Title: Daphnia magna Transaldolase (APZ42_027466)

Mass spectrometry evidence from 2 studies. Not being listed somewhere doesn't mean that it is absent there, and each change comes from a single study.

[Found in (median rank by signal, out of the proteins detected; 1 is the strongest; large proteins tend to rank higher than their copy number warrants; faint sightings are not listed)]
whole body — no. 280 of 4400 (1 study)
gut — no. 310 of 5000 (1 study)
whole organism — no. 300 of 2300 (1 study)